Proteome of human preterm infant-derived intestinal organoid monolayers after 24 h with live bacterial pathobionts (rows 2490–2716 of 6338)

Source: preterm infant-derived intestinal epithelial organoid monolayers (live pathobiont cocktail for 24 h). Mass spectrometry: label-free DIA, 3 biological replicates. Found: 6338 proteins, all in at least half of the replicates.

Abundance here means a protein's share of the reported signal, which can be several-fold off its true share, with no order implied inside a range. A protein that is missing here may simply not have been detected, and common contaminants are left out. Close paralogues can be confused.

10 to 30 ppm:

| gene | protein |
| --- | --- |
| ABCB7 | Iron-sulfur clusters transporter ABCB7, mitochondrial |
| ACE2 | Angiotensin-converting enzyme 2 |
| ADIPOR2 | Adiponectin receptor protein 2 |
| ADSL | Adenylosuccinate lyase |
| AGPAT5 | 1-acyl-sn-glycerol-3-phosphate acyltransferase epsilon |
| AIFM2 | Ferroptosis suppressor protein 1 |
| ALDH5A1 | Succinate-semialdehyde dehydrogenase, mitochondrial |
| ALG12 | Dol-P-Man:Man(7)GlcNAc(2)-PP-Dol alpha-1,6-mannosyltransferase |
| ANO10 | Anoctamin-10 |
| ANO6 | Anoctamin-6 |
| APOO | MICOS complex subunit MIC26 |
| APPL1 | DCC-interacting protein 13-alpha |
| ARG2 | Arginase-2, mitochondrial |
| ARHGEF1 | Rho guanine nucleotide exchange factor 1 |
| ARHGEF10L | Rho guanine nucleotide exchange factor 10-like protein |
| ARHGEF7 | Rho guanine nucleotide exchange factor 7 |
| ASB6 | Ankyrin repeat and SOCS box protein 6 |
| ATG5 | Autophagy protein 5 |
| ATP6V1D | V-type proton ATPase subunit D |
| AVL9 | Late secretory pathway protein AVL9 homolog |
| BIRC6 | Dual E2 ubiquitin-conjugating enzyme/E3 ubiquitin-protein ligase BIRC6 |
| CACNA2D3 | Voltage-dependent calcium channel subunit alpha-2/delta-3 |
| CCS | Copper chaperone for superoxide dismutase |
| CD99 | CD99 antigen |
| CDC42BPB | Serine/threonine-protein kinase MRCK beta |
| CDS1 | Phosphatidate cytidylyltransferase 1 |
| CEACAM7 | Cell adhesion molecule CEACAM7 |
| CELF1 | CUGBP Elav-like family member 1 |
| CISD3 | CDGSH iron-sulfur domain-containing protein 3, mitochondrial |
| CNOT9 | CCR4-NOT transcription complex subunit 9 |
| CNPY3 | Protein canopy homolog 3 |
| COG6 | Conserved oligomeric Golgi complex subunit 6 |
| COPS2 | COP9 signalosome complex subunit 2 |
| COPS3 | COP9 signalosome complex subunit 3 |
| COPS6 | COP9 signalosome complex subunit 6 |
| COQ5 | 2-methoxy-6-polyprenyl-1,4-benzoquinol methylase, mitochondrial |
| COX7C | Cytochrome c oxidase subunit 7C, mitochondrial |
| CPSF7 | Cleavage and polyadenylation specificity factor subunit 7 |
| CRACD | Capping protein-inhibiting regulator of actin dynamics |
| CTBP2 | C-terminal-binding protein 2 |
| CTPS1 | CTP synthase 1 |
| CTSC | Dipeptidyl peptidase 1 |
| CXorf38 | Uncharacterized protein CXorf38 |
| CYB5R1 | NADH-cytochrome b5 reductase 1 |
| D2HGDH | D-2-hydroxyglutarate dehydrogenase, mitochondrial |
| DCUN1D1 | DCN1-like protein 1 |
| DDX18 | ATP-dependent RNA helicase DDX18 |
| DNAJC13 | DnaJ homolog subfamily C member 13 |
| DOCK6 | Dedicator of cytokinesis protein 6 |
| EEA1 | Early endosome antigen 1 |
| EIF3J | Eukaryotic translation initiation factor 3 subunit J |
| ELMO3 | Engulfment and cell motility protein 3 |
| EMC2 | ER membrane protein complex subunit 2 |
| EMC6 | ER membrane protein complex subunit 6 |
| ENY2 | Transcription and mRNA export factor ENY2 |
| EPB41 | Protein 4.1 |
| ERGIC3 | Endoplasmic reticulum-Golgi intermediate compartment protein 3 |
| EXOC3 | Exocyst complex component 3 |
| FAM91A1 | Protein FAM91A1 |
| FDX1 | Adrenodoxin, mitochondrial |
| FNDC3A | Fibronectin type-III domain-containing protein 3A |
| GALT | Galactose-1-phosphate uridylyltransferase |
| GAR1 | H/ACA ribonucleoprotein complex subunit 1 |
| GIPC1 | PDZ domain-containing protein GIPC1 |
| GLG1 | Golgi apparatus protein 1 |
| GLUL | Glutamine synthetase |
| GOLPH3L | Golgi phosphoprotein 3-like |
| GPT | Alanine aminotransferase 1 |
| GTF2I | General transcription factor II-I |
| GYS1 | Glycogen [starch] synthase, muscle |
| HACD2 | Very-long-chain (3R)-3-hydroxyacyl-CoA dehydratase 2 |
| HARS2 | Histidine--tRNA ligase, mitochondrial |
| HCFC1 | Host cell factor 1 |
| HDAC6 | Protein deacetylase HDAC6 |
| HGD | Homogentisate 1,2-dioxygenase |
| IL1RN | Interleukin-1 receptor antagonist protein |
| ILK | Scaffold protein ILK |
| IPO4 | Importin-4 |
| ISG20 | Interferon-stimulated gene 20 kDa protein |
| ITGB5 | Integrin beta-5 |
| KBTBD11 | Kelch repeat and BTB domain-containing protein 11 |
| KDF1 | Keratinocyte differentiation factor 1 |
| KIF2A | Kinesin-like protein KIF2A |
| LACTB | Serine beta-lactamase-like protein LACTB, mitochondrial |
| LAMA3 | Laminin subunit alpha-3 |
| LAMTOR2 | Ragulator complex protein LAMTOR2 |
| LDHD | Probable D-lactate dehydrogenase, mitochondrial |
| LNPK | Endoplasmic reticulum junction formation protein lunapark |
| LSM12 | Protein LSM12 |
| LTN1 | E3 ubiquitin-protein ligase listerin |
| LUZP1 | Leucine zipper protein 1 |
| LZIC | Protein LZIC |
| MACROD1 | ADP-ribose glycohydrolase MACROD1 |
| MAN2B1 | Lysosomal alpha-mannosidase |
| MGAT3 | Beta-1,4-mannosyl-glycoprotein 4-beta-N-acetylglucosaminyltransferase |
| MGAT4A | Alpha-1,3-mannosyl-glycoprotein 4-beta-N-acetylglucosaminyltransferase A |
| MGMT | Methylated-DNA--protein-cysteine methyltransferase |
| MICOS13 | MICOS complex subunit MIC13 |
| MICU2 | Calcium uptake protein 2, mitochondrial |
| MINDY1 | Ubiquitin carboxyl-terminal hydrolase MINDY-1 |
| MMS19 | MMS19 nucleotide excision repair protein homolog |
| MOB4 | MOB-like protein phocein |
| MPRIP | Myosin phosphatase Rho-interacting protein |
| MRPL13 | Large ribosomal subunit protein uL13m |
| MRPL4 | Large ribosomal subunit protein uL4m |
| MRPL49 | Large ribosomal subunit protein mL49 |
| MRPS16 | Small ribosomal subunit protein bS16m |
| MRPS17 | Small ribosomal subunit protein uS17m |
| MRPS18A | Large ribosomal subunit protein mL66 |
| MT-ND5 | NADH-ubiquinone oxidoreductase chain 5 |
| MTHFR | Methylenetetrahydrofolate reductase (NADPH) |
| MTMR11 | Myotubularin-related protein 11 |
| NARF | Nuclear prelamin A recognition factor |
| NARS2 | Asparaginyl-tRNA synthetase |
| NAT1 | Arylamine N-acetyltransferase 1 |
| NCK2 | Cytoplasmic protein NCK2 |
| NEK7 | Serine/threonine-protein kinase Nek7 |
| NOP10 | H/ACA ribonucleoprotein complex subunit 3 |
| NT5E | 5'-nucleotidase |
| NUP98 | Nuclear pore complex protein Nup98-Nup96 |
| OPA3 | Optic atrophy 3 protein |
| OSBPL3 | Oxysterol-binding protein-related protein 3 |
| OSBPL8 | Oxysterol-binding protein-related protein 8 |
| OXA1L | Mitochondrial inner membrane protein OXA1L |
| PALM3 | Paralemmin-3 |
| PANK4 | 4'-phosphopantetheine phosphatase |
| PARD6B | Partitioning defective 6 homolog beta |
| PAXX | Protein PAXX |
| PECR | Peroxisomal trans-2-enoyl-CoA reductase |
| PES1 | Pescadillo homolog |
| PFAS | Phosphoribosylformylglycinamidine synthase |
| PIK3C2A | Phosphatidylinositol 4-phosphate 3-kinase C2 domain-containing subunit alpha |
| PIP4K2C | Phosphatidylinositol 5-phosphate 4-kinase type-2 gamma |
| PITPNM1 | Membrane-associated phosphatidylinositol transfer protein 1 |
| PLCD3 | 1-phosphatidylinositol 4,5-bisphosphate phosphodiesterase delta-3 |
| PLEKHA6 | Pleckstrin homology domain-containing family A member 6 |
| PMPCB | Mitochondrial-processing peptidase subunit beta |
| PMVK | Phosphomevalonate kinase |
| POFUT1 | GDP-fucose protein O-fucosyltransferase 1 |
| POLR2C | DNA-directed RNA polymerase II subunit RPB3 |
| PPIL3 | Peptidyl-prolyl cis-trans isomerase-like 3 |
| PPM1G | Protein phosphatase 1G |
| PPP2R5A | Serine/threonine-protein phosphatase 2A 56 kDa regulatory subunit alpha isoform |
| PPP4C | Serine/threonine-protein phosphatase 4 catalytic subunit |
| PPP5C | Serine/threonine-protein phosphatase 5 |
| PQBP1 | Polyglutamine-binding protein 1 |
| PRKACA | cAMP-dependent protein kinase catalytic subunit alpha |
| PRPF6 | Pre-mRNA-processing factor 6 |
| PRR15L | Proline-rich protein 15-like protein |
| PSMF1 | Proteasome inhibitor PI31 subunit |
| PTK2B | Protein-tyrosine kinase 2-beta |
| PTPRD | Receptor-type tyrosine-protein phosphatase delta |
| PUS1 | Pseudouridylate synthase 1 homolog |
| PYCR2 | Pyrroline-5-carboxylate reductase 2 |
| RAB3GAP1 | Rab3 GTPase-activating protein catalytic subunit |
| RAB6B | Ras-related protein Rab-6B |
| RAD23A | UV excision repair protein RAD23 homolog A |
| RBM4B/RBM4 | RNA-binding protein 4B |
| RELL1 | RELT-like protein 1 |
| RIPK1 | Receptor-interacting serine/threonine-protein kinase 1 |
| RMND1 | Required for meiotic nuclear division protein 1 homolog |
| RNMT | mRNA cap guanine-N(7) methyltransferase |
| ROCK1 | Rho-associated protein kinase 1 |
| S100A13 | Protein S100-A13 |
| SC5D | Lathosterol oxidase |
| SCYL1 | N-terminal kinase-like protein |
| SEL1L | Protein sel-1 homolog 1 |
| SELENOT | Thioredoxin reductase-like selenoprotein T |
| SERPINE2 | Glia-derived nexin |
| SF3A2 | Splicing factor 3A subunit 2 |
| SKIC2 | Superkiller complex protein 2 |
| SLC12A7 | Solute carrier family 12 member 7 |
| SLC25A15 | Mitochondrial ornithine transporter 1 |
| SLC25A40 | Mitochondrial glutathione transporter SLC25A40 |
| SLC39A11 | Zinc transporter ZIP11 |
| SLTM | SAFB-like transcription modulator |
| SMARCC2 | SWI/SNF complex subunit SMARCC2 |
| SMC1A | Structural maintenance of chromosomes protein 1A |
| SNX30 | Sorting nexin-30 |
| SORL1 | Sortilin-related receptor |
| SPRYD7 | SPRY domain-containing protein 7 |
| SRPRA | Signal recognition particle receptor subunit alpha |
| STAP2 | Signal-transducing adaptor protein 2 |
| STAT6 | Signal transducer and activator of transcription 6 |
| STIM1 | Stromal interaction molecule 1 |
| STRIP1 | Striatin-interacting protein 1 |
| STUB1 | E3 ubiquitin-protein ligase CHIP |
| SYK | Tyrosine-protein kinase SYK |
| SYVN1 | E3 ubiquitin-protein ligase synoviolin |
| TCEA1 | Transcription elongation factor A protein 1 |
| TCERG1 | Transcription elongation regulator 1 |
| TMEM106B | Transmembrane protein 106B |
| TMEM181 | Transmembrane protein 181 |
| TMEM245 | Transmembrane protein 245 |
| TMEM45B | Transmembrane protein 45B |
| TMEM70 | Transmembrane protein 70, mitochondrial |
| TMF1 | TATA element modulatory factor |
| TMUB1 | Transmembrane and ubiquitin-like domain-containing protein 1 |
| TMX2 | Thioredoxin-related transmembrane protein 2 |
| TNPO3 | Transportin-3 |
| TOM1L1 | TOM1-like protein 1 |
| TRAPPC10 | Trafficking protein particle complex subunit 10 |
| TRAPPC3 | Trafficking protein particle complex subunit 3 |
| TRAPPC6B | Trafficking protein particle complex subunit 6B |
| TSC22D2 | TSC22 domain family protein 2 |
| TSFM | Elongation factor Ts, mitochondrial |
| TTC39B | Tetratricopeptide repeat protein 39B |
| UAP1 | UDP-N-acetylhexosamine pyrophosphorylase |
| UBE4A | Ubiquitin conjugation factor E4 A |
| UBL4A | Ubiquitin-like protein 4A |
| UBL5 | Ubiquitin-like protein 5 |
| UBQLN2 | Ubiquilin-2 |
| UBXN1 | UBX domain-containing protein 1 |
| UBXN6 | UBX domain-containing protein 6 |
| UGT2B7 | UDP-glucuronosyltransferase 2B7 |
| USP10 | Ubiquitin carboxyl-terminal hydrolase 10 |
| USP15 | Ubiquitin carboxyl-terminal hydrolase 15 |
| USP47 | Ubiquitin carboxyl-terminal hydrolase 47 |
| VPS25 | Vacuolar protein-sorting-associated protein 25 |
| VPS36 | Vacuolar protein-sorting-associated protein 36 |
| WASL | Actin nucleation-promoting factor WASL |
| WSB2 | WD repeat and SOCS box-containing protein 2 |
| XRN2 | 5'-3' exoribonuclease 2 |
| YARS2 | Tyrosine--tRNA ligase, mitochondrial |
| YIF1A | Protein YIF1A |
| YIPF2 | Protein YIPF2 |
| ZC3H15 | Zinc finger CCCH domain-containing protein 15 |